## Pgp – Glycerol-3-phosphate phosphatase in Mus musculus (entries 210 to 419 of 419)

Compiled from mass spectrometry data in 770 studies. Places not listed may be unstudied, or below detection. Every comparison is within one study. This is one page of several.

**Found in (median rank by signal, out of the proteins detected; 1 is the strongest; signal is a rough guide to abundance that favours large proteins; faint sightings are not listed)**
  Hoxb8-derived macrophages	no. 1600 of 5100 (2 studies, 1100 to 2100)
  oocytes and preimplantation embryos	no. 1100 of 2600 (1 study)
  activated B cells	no. 2000 of 7800 (2 studies, 1700 to 2300)
  RIL-175 cells	no. 980 of 1900 (1 study)
  lung tumor	no. 1600 of 5000 (2 studies, 1500 to 1700)
  skin	no. 1700 of 5400 (2 studies, 1200 to 2100)
  pericytes	no. 1600 of 5000 (1 study)
  LLC cells	no. 1700 of 5500 (1 study)
  head	no. 1800 of 5800 (1 study)
  cultured hippocampal neurons	no. 1500 of 4400 (1 study)
  pelvis	no. 1800 of 6100 (1 study)
  hippocampal CA pyramidal cell layer	no. 1400 of 3800 (1 study)
  IMG microglial cells	no. 2100 of 7700 (2 studies, 1600 to 2500)
  embryonic stem cells	no. 1700 of 5000 (24 studies, middle half 1400 to 1900)
  lung adenocarcinoma cells	no. 1800 of 5500 (1 study)
  Hoxb8-FL cells	no. 1200 of 2600 (1 study)
  gastruloids	no. 1700 of 5000 (1 study)
  gonadal white adipocytes	no. 2100 of 7600 (1 study)
  primary neurons	no. 2300 of 9200 (1 study)
  microglia	no. 1900 of 6000 (9 studies, middle half 1100 to 2100)
  embryo head	no. 2100 of 7400 (1 study)
  cortico-hippocampal neurons	no. 1500 of 3800 (1 study)
  MH22a cells	no. 2000 of 6300 (1 study)
  small cell lung cancer cells	no. 1900 of 5700 (1 study)
  kidney tubules	no. 2000 of 6100 (2 studies, 1600 to 2300)
  T cells	no. 2000 of 6100 (3 studies, 760 to 4100)
  E0771 cells	no. 2000 of 6000 (1 study)
  calvaria	no. 1700 of 4600 (1 study)
  tenocytes	no. 2000 of 6200 (1 study)
  synovial fluid	no. 1100 of 2000 (1 study)
  muscle satellite cells	no. 1300 of 2700 (1 study)
  activated splenocytes	no. 1800 of 5000 (1 study)
  activated CD4+ T cells	no. 1800 of 4600 (2 studies, 1700 to 1900)
  iKras PDAC cells	no. 1900 of 5100 (1 study)
  B cells	no. 2000 of 6000 (3 studies, 1300 to 2200)
  peritoneal macrophages	no. 2200 of 6800 (1 study)
  hippocampal slice culture	no. 1100 of 1800 (1 study)
  dentate gyrus granule cell layer	no. 1600 of 3700 (1 study)
  spleen T cells	no. 1500 of 3300 (1 study)
  pluripotent stem cells	no. 2200 of 7000 (1 study)
  blood basophils	no. 1600 of 3700 (1 study)
  embryonic cerebral cortex	no. 2100 of 6200 (2 studies, 1900 to 2300)
  mixed forebrain culture	no. 1600 of 3300 (1 study)
  immortalized bone marrow-derived macrophages	no. 1700 of 3900 (4 studies, 1300 to 1900)
  bone marrow-derived dendritic cells (Mus musculus with Murine coronavirus)	no. 1400 of 2600 (1 study)
  full-grown oocytes	no. 1600 of 3200 (2 studies, 720 to 2400)
  T-cell blasts	no. 1800 of 4100 (1 study)
  cortical cultures (Mus musculus with Human alphaherpesvirus 1)	no. 1800 of 4100 (1 study)
  neural stem cells	no. 1800 of 4000 (3 studies, 1500 to 1800)
  muscle stem cells	no. 2100 of 5900 (2 studies, 1600 to 2600)
  B16 cells	no. 2100 of 5600 (1 study)
  natural killer cells	no. 1900 of 4600 (2 studies, 1500 to 2300)
  intestinal crypts	no. 1700 of 3800 (2 studies, 1300 to 2200)
  alveolar macrophages	no. 1800 of 4000 (1 study)
  spinal cord stem cell cultures	no. 2000 of 4900 (1 study)
  hepatocytes	no. 2200 of 5800 (4 studies, 1300 to 3900)
  macrophages	no. 2100 of 5500 (2 studies, 1900 to 2300)
  Y1 cells	no. 1700 of 3400 (1 study)
  CGR8 cells	no. 2200 of 6000 (1 study)
  3T3-L1 adipocytes	no. 1600 of 3000 (1 study)
  hematopoietic progenitor cells	no. 2300 of 6600 (1 study)
  cortical thymic epithelial cells	no. 1600 of 2900 (1 study)
  cancer-associated fibroblasts	no. 2200 of 5500 (1 study)
  mIMCD-3 cells	no. 2100 of 5100 (2 studies, 1700 to 2400)
  urine	no. 1300 of 2000 (1 study)
  circle of Willis	no. 1800 of 4000 (1 study)
  TtT/GF cells	no. 1300 of 2000 (1 study)
  Pfa1 embryonic fibroblasts	no. 1600 of 2800 (1 study)
  cortical cultures	no. 1900 of 4200 (1 study)
  cortical neurons	no. 2200 of 5500 (7 studies, 1000 to 3900)
  kidney (Mus musculus with Mouse kidney parvovirus)	no. 1400 of 2100 (1 study)
  mast cells	no. 2400 of 6600 (1 study)
  naive CD4+ T cells	no. 1800 of 3500 (2 studies, 1700 to 1800)
  cortical neurons (Mus musculus with West Nile virus)	no. 2100 of 4800 (1 study)
  bone marrow-derived macrophages (Mus musculus with Mycobacterium avium)	no. 1400 of 2100 (1 study)
  primary hepatocytes	no. 2200 of 4900 (2 studies, 1300 to 3000)
  immortalized macrophages	no. 1800 of 3400 (2 studies, 1200 to 2500)
  lens	no. 1700 of 3100 (2 studies, 1300 to 2100)
  hippocampal graft (Homo sapiens with Mus musculus)	no. 2800 of 7600 (1 study)
  alveolar type 2 cells	no. 1900 of 3700 (1 study)
  lineage-negative bone marrow cells	no. 2000 of 4000 (1 study)
  RAW264.7 cells (Mus musculus with Streptococcus suis)	no. 1700 of 2800 (1 study)
  liver endothelial cells	no. 2100 of 4100 (1 study)
  peritoneal exudate cells	no. 2200 of 4700 (1 study)
  tendon	no. 1500 of 2300 (1 study)
  cortical GFP-negative cells	no. 2000 of 3900 (2 studies, 1800 to 2300)
  bone marrow-derived dendritic cells	no. 1800 of 2900 (2 studies, 1400 to 2200)
  mesangial cells	no. 2000 of 3500 (1 study)
  glomerular endothelial cells	no. 2200 of 4000 (1 study)
  lymph node fibroblastic reticular cells	no. 1800 of 2800 (1 study)
  peritoneal mast cells	no. 2400 of 4700 (1 study)
  induced regulatory T cells	no. 2100 of 3800 (1 study)
  liver sinusoidal endothelial cells	no. 3000 of 6500 (1 study)
  kidney medullary cells	no. 2400 of 4200 (1 study)
  back skin	no. 2300 of 3600 (1 study)
  osteoclasts	no. 2200 of 3400 (1 study)
  reprogrammed hepatocytes	no. 2400 of 3800 (1 study)
  fetal liver HSPCs	no. 2500 of 3800 (1 study)
  forepaw	no. 2400 of 3500 (1 study)
  colon epithelium (Mus musculus with Citrobacter rodentium)	no. 3800 of 6300 (1 study)
  mini-oocytes	no. 3800 of 6000 (1 study)
  mammary xenograft tumor (Homo sapiens with Mus musculus)	no. 4700 of 8100 (1 study)

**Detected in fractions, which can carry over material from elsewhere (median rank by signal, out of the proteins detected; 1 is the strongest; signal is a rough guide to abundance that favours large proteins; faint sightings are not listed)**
  bone marrow neutrophils, neutrophil extracellular traps	no. 160 of 4600 (1 study)
  bone marrow neutrophils, neutrophil extracellular traps (Mus musculus with SFTS virus)	no. 220 of 4200 (1 study)
  testis, 80S ribosomes	no. 180 of 1400 (1 study)
  Renca cells, extracellular vesicles	no. 170 of 840 (1 study)
  hippocampus, cytosol	no. 550 of 7800 (1 study)
  gastrocnemius muscle, soluble fraction	no. 440 of 4300 (1 study)
  MIN6 cells, culture medium	no. 230 of 1100 (1 study)
  cerebral cortex, cytosol	no. 630 of 8200 (1 study)
  skeletal muscle, soluble fraction	no. 460 of 3100 (1 study)
  gonadal white adipocytes, culture medium	no. 700 of 6900 (1 study)
  cortical neuron neurites, neurites	no. 590 of 4500 (1 study)
  hepatic stellate cells, cytosol	no. 510 of 3100 (1 study)
  skeletal muscle, cytosol	no. 370 of 1500 (1 study)
  liver, membranes	no. 590 of 3500 (1 study)
  small intestinal epithelial cells, cytosol	no. 770 of 4900 (1 study)
  brain microvessels, microvascular fragments	no. 1100 of 9100 (1 study)
  cancer-associated fibroblasts, culture medium	no. 660 of 3400 (1 study)
  bone marrow, cytoplasm	no. 1100 of 7300 (1 study)
  cerebral cortex, synaptosomes	no. 1200 of 8100 (1 study)
  mesothelial cells, cytosol	no. 880 of 4200 (1 study)
  hippocampus, synaptosomes	no. 1100 of 6600 (2 studies, 860 to 1400)
  cortical neuron soma, soma	no. 1100 of 5800 (1 study)
  cortical cultures, culture medium	no. 720 of 2500 (1 study)
  C2C12 cells, cytoplasm	no. 1200 of 6900 (1 study)
  heart left ventricle, soluble fraction	no. 1100 of 5500 (1 study)
  cortical cultures, culture medium (Mus musculus with Human alphaherpesvirus 1)	no. 770 of 2600 (1 study)
  cerebral cortex, synaptoneurosomes	no. 1400 of 8600 (1 study)
  heart, membranes	no. 1300 of 4900 (1 study)
  MH-S cells, extracellular vesicles	no. 1200 of 4300 (1 study)
  stem cells, chromatin	no. 1300 of 4300 (1 study)
  liver, cytoplasm	no. 1700 of 6600 (1 study)
  striatum, synaptosomes	no. 1900 of 7800 (1 study)
  bone marrow, membranes	no. 2100 of 8900 (1 study)

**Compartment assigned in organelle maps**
  cytosol	liver, E14TG2a cells
  cytoplasm	liver

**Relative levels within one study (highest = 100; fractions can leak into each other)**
  brain 100, kidney 56, liver 55
  spleen 100, thymus 80, lung 44, kidney 15
  microglia 100, cultured microglia 62, BV-2 cells 50
  brain 100, liver 53, kidney 51
  skeletal muscle 100, heart 48, brain 37, bone marrow 34, down to stomach 12
  dorsal spinal cord 100, sciatic nerve 95, dorsal root ganglion 38, paw skin 21
  fractions of neural stem cells: cytosol 100, whole 39, nucleus 6
  fractions of 4T1 cells: large extracellular vesicles 100, 2800 g pellet 84, blebbisomes 46, small extracellular vesicles 36, down to motile vesicles 15

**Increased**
  5 days after Trypanosoma brucei brucei infection vs before infection, in control Black mice [blood plasma of C57BL/6 (Black) mice]: 2.9× (n=4)
  5 days after Trypanosoma brucei brucei infection vs before infection, in haptoglobin-knockout mice [blood plasma of haptoglobin-knockout mice]: 3.5× (n=4)
  4 weeks vs 1 week of age [brain of C57BL/6J mice]: 1.9× (n=9)
  day 4 neutrophils vs day 0 progenitors, control cells [neutrophils differentiated from mouse Hoxb8 cells for 4 days vs mouse Hoxb8 cell-derived progenitors, before differentiation]: 1.8× (n=3)
  4 weeks vs 1 week of age [kidney of C57BL/6J mice]: 1.5× (n=10)
  postnatal day 30 vs postnatal day 1, wild type [whole lenses of postnatal day 30 C57BL/6J mice vs whole lenses of postnatal day 1 C57BL/6J mice]: 1.5× (n=3)
  hepatocyte-specific Atg7 knockout vs control [cytoplasmic fraction of livers from 3-month-old C57BL/6 mice]: 2.5×
  hepatocyte Atg7 knockout with p62 S351A vs control [cytoplasmic fraction of livers from 3-month-old C57BL/6 mice]: 2.2×
  450 mOsm/l medium vs 350 mOsm/l control, both at 37 °C [quiescent primary lung fibroblasts from mice, grown to confluence in culture]: 1.3× (n=2)
  Ndufs4 knockout vs non-targeting control [allograft tumors of mouse melanoma cells grown in C57BL/6 mice]: 1.3× (n=4)
  cold (5 °C) vs thermoneutral (30 °C), 3 weeks [subcutaneous white adipose tissue of male C57BL/6J mice]: 1.7× (n=5)

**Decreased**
  LPS + IL-4 stimulation vs naive [primary B cells from mouse lymph nodes, activated in culture]: 1.5× (n=3)
  activated vs naive [primary B cells from mouse lymph nodes]: 1.6× (n=3)
  LPS and IL-4 (24 h) vs naive [CD19+ B cells sorted from lymph nodes of adult C57BL/6 mice]: 1.5× (n=3)
  blastocyst vs full-grown oocyte [blastocysts from C57BL/6J female x PWK/PhJ male mice, cultured in vitro from 8-cell embryos vs full-grown oocytes of C57BL/6J female mice]: 2.2× (n=2)
  Compound 27 Elovl1 inhibitor (7 days) vs vehicle [membrane fraction of bone marrow cells from INR leukemic mice co-cultured with bone marrow endothelial cells]: 2.8× (n=3)
  leukemia with heterozygous mutant IL7R vs control pro/pre-B cells [sorted CD45-intermediate B220-intermediate IgM-negative pro- and pre-B cell precursors from bone marrow of mice]: 1.8× (n=3)
  leukemia with homozygous mutant IL7R vs control pro/pre-B cells [sorted CD45-intermediate B220-intermediate IgM-negative pro- and pre-B cell precursors from bone marrow of mice]: 2× (n=3)
  CD3/CD28 activation for 24 h vs non-stimulated, empty vector [primary CD4+ T cells from mice transduced with an empty vector]: 1.5× (n=4)
  neonatal vs normal-hearing adult [cochleae of male BALB/c mice vs cochleae of adult male BALB/c mice]: 2.4× (n=3)
  wild-type C. rodentium-attached cells (6 dpi) vs uninfected [EpCAM+ colonic epithelial cells sorted from distal colon of C57BL/6 mice]: 2.9× (n=3)
  CRM12 C. rodentium-attached cells (6 dpi) vs uninfected [EpCAM+ colonic epithelial cells sorted from distal colon of C57BL/6 mice]: 2.8× (n=3)
  C. rodentium-attached vs non-attached cells, wild-type infection at 6 dpi [EpCAM+ colonic epithelial cells sorted from distal colon of C57BL/6 mice]: 1.8× (n=3)
  C. rodentium-attached vs non-attached cells, CRM12 infection at 6 dpi [EpCAM+ colonic epithelial cells sorted from distal colon of C57BL/6 mice]: 1.9× (n=3)
  CYLD-deficient vs wild-type, day 3 of reprogramming [mouse embryonic fibroblasts and early iPSC colonies during reprogramming with Yamanaka factors]: 2.9× (n=3)
  CYLD-deficient vs wild-type, day 4 of reprogramming [mouse embryonic fibroblasts and early iPSC colonies during reprogramming with Yamanaka factors]: 3.4× (n=3)
  4 weeks high-fat diet then 4 weeks chow vs 8 weeks regular chow [epididymal visceral white adipose tissue of mice]: 2.9× (n=5)
  COX10 knockout vs wild type [gastrocnemius muscle of adult male mice]: 2× (n=3)
  wild-type Citrobacter rodentium infection vs uninfected [intestinal epithelial cells isolated from the colon of mice]: 1.9× (n=2)
  unilateral ureteral obstruction vs sham operation [kidney of adult mice]: 1.7× (n=5)
  AML1-ETO-driven vs MLL-AF9-driven leukemia [leukemia stem cell-enriched GFP+Kit+ bone marrow cells from mice transplanted with LSK cells transduced with an oncogene]: 2.6× (n=4)
  p62 T352A knock-in vs p62 wild type, both with hepatocyte Atg7 knockout [cytoplasmic fraction of livers from 3-month-old C57BL/6 mice]: 1.5×
  long-acting glucagon analogue vs vehicle, chow diet [liver of mice]: 1.5× (n=4)
  32 °C vs 37 °C, both in 350 mOsm/l medium [quiescent primary lung fibroblasts from mice, grown to confluence in culture]: 1.3× (n=2)
  4F mini-oocytes (day 21) vs in vivo fully grown oocytes [oocyte-like cells (mini-oocytes) induced in culture from mouse embryonic stem cells vs fully grown oocytes collected from ovaries of mice]: 2.5× (n=3)
  8F mini-oocytes (day 21) vs in vivo fully grown oocytes [oocyte-like cells (mini-oocytes) induced in culture from mouse embryonic stem cells vs fully grown oocytes collected from ovaries of mice]: 1.8× (n=3)
  valinomycin with oleic acid vs valinomycin alone [mouse NIH-3T3 fibroblasts]: 3.3× (n=3)
  cycloheximide vs control [mouse NIH/3T3 fibroblasts]: 1.7× (n=4)
  glutamatergic neuron-specific Fbxo7 knockout vs wild type [synaptic membrane fraction from striatum of mice]: 1.5× (n=3)
  human aromatase overexpression (AROM+) vs wild type [testis of 11-month-old male mice]: 2.6× (n=3)
  Mov10l1 conditional knockout vs littermate control [testes of adult mice]: 2.9× (n=5)
  NHWD870 (4 mg/kg, 3 weeks) vs untreated [testis of six-week-old male C57 mice]: 1.5× (n=3)

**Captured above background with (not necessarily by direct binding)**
  anti-GR pull-down vs IgG pull-down, in wild-type cells [anti-GR ChIP pull-downs from mouse embryonic fibroblasts]: quantified only in wild-type GR (n=3)

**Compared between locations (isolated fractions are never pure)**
  MoVes vs large EVs [extracellular vesicles from mouse 4T1 breast cancer cells]: 7.5× lower (n=3)
  brain capillary fraction vs whole brain lysate [Mus musculus]: 4.3× lower (n=4)
  isolated brain endothelial cells vs full brain tissue [Mus musculus]: 2× lower (n=4)
  dorsal spinal cord vs dorsal root ganglia [Mus musculus]: 2.7× higher (n=6)
  kidney vs brain [Mus musculus]: 1.8× lower (n=2)
  kidney vs brain [Mus musculus]: 2× lower (n=2)
  kidney vs liver, ZT4 [Mus musculus nuclear extract]: 1.6× higher (n=3)
  kidney vs liver, ZT7 [Mus musculus nuclear extract]: 1.9× higher (n=3)
  left atrium vs left ventricle [heart tissue of mice]: 1.5× lower (n=3)
  liver vs brain [Mus musculus]: 1.8× lower (n=2)
  liver vs brain [Mus musculus]: 1.9× lower (n=2)
  lung vs kidney [Mus musculus]: 2.5× higher (n=3)
  lung vs liver, ZT7 [Mus musculus nuclear extract]: 2.5× higher (n=3)
  nucleus vs whole cell input [mouse neural stem cells]: 6.4× lower (n=4)
  nucleus vs cytosol [mouse neural stem cells]: 16× lower (n=4)
  podocytes vs endothelial cells [Mus musculus]: 1.5× lower (n=5)
  epithelial cell-enriched fraction vs whole jejunum tissue [Mus musculus]: 1.6× lower (n=9)
  TIS vs parental cell lysate [Mus musculus T-cell blasts]: 4× lower (n=3)
  exosomes vs parental cell lysate [Mus musculus T-cell blasts]: 1.5× higher (n=3)
  tendon vs central muscle [soleus muscle of mice, dissected into parts]: 4.4× lower (n=4)
  tendon vs muscle-tendon junction [soleus muscle of mice, dissected into parts]: 4.3× lower (n=4)

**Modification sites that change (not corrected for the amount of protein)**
  S71 phosphorylation (Q8CHP8): chronic insulin vs untreated, both insulin-stimulated [mouse 3T3-L1 adipocytes differentiated in culture]: 1.8× higher (n=4)